Title: Arabidopsis thaliana PSBP2, Putative oxygen-evolving enhancer protein 2-2 [O49344]

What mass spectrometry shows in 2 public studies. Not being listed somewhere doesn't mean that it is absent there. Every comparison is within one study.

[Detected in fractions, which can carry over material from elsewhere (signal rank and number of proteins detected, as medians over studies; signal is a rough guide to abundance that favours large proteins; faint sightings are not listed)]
leaf, ammonium sulfate fraction  rank 190 of 1300 (1 study)

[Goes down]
nitrogen starvation vs control with nitrogen, in Arabidopsis thaliana Col-0 plants: 1.7x (n=4)
nitrogen starvation vs control with nitrogen, in atg5 knockout, in Arabidopsis thaliana plants: 3.2x (n=4)
nitrogen starvation vs control with nitrogen, in atg8 nine-gene mutant, in Arabidopsis thaliana plants: 3.1x (n=4)